D2hgdh, D-2-hydroxyglutarate dehydrogenase, mitochondrial, Drosophila melanogaster

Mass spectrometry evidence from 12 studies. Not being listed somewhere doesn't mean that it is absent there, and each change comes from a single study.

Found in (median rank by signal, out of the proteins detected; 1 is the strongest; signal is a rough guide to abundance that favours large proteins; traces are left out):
- midgut: no. 160 of 1400 (2 studies, 45 to 280)
- head: no. 590 of 5100 (2 studies, 580 to 590)
- prepupa: no. 700 of 6900 (1 study)
- whole body: no. 560 of 4300 (2 studies, 490 to 620)
- larva: no. 620 of 5100 (2 studies, 590 to 650)
- flight muscle: no. 840 of 2200 (1 study)
- male accessory gland: no. 920 of 1500 (1 study)

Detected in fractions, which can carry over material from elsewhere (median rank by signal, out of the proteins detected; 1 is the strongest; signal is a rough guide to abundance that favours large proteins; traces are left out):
- L2-4 cells, membranes: no. 1000 of 3900 (1 study)

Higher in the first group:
- fat body of third instar Drosophila melanogaster larvae | POLγ exonuclease-deficient mtDNA mutator vs tamas wild-type control | 1.5x (n=4)

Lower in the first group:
- indirect flight muscles of adult Drosophila melanogaster | salm knockdown vs wild type | 2.2x (n=2)

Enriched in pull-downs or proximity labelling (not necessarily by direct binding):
- NeutrAvidin pull-downs of biotinylated proteins from fat body of Drosophila melanogaster larvae 6 h after wing imaginal disc ablation | Golgi Mgat2-TurboID vs cytosolic V5-TurboID labeling | 28x (n=3)
- NeutrAvidin pull-downs of biotinylated proteins from fat body of Drosophila melanogaster larvae 6 h after wing imaginal disc ablation | ER BirA*G3-ER vs cytosolic V5-TurboID labeling | 25x (n=3)
- NeutrAvidin pull-downs of biotinylated proteins from fat body of Drosophila melanogaster larvae 0 h after wing imaginal disc ablation | Golgi Mgat2-TurboID vs cytosolic V5-TurboID labeling | 5.4x (n=3)
- NeutrAvidin pull-downs of biotinylated proteins from fat body of Drosophila melanogaster larvae 0 h after wing imaginal disc ablation | ER BirA*G3-ER vs cytosolic V5-TurboID labeling | 9.1x (n=3)

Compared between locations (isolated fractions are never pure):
- Drosophila melanogaster | jump muscle vs flight muscle | 1.5x lower (n=2)